## Gallus gallus ERCC4 – ERCC4 domain-containing protein

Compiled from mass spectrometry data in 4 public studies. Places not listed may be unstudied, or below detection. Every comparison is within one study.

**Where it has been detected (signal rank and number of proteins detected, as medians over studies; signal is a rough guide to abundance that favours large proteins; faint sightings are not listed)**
  DT40 cells	no. 2200 of 6100 (1 study)
  bursa of Fabricius (Gallus gallus with Reticuloendotheliosis virus)	no. 2900 of 5600 (1 study)

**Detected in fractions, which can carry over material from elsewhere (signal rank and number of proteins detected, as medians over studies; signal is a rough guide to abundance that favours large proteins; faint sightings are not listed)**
  DT40 cells, chromatin	no. 1200 of 5700 (1 study)

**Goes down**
  day 15 vs day 1 of chondrogenic culture — chondrogenic micromass cultures from chicken embryonic limb bud chondroprogenitor cells — 2.1x (n=3)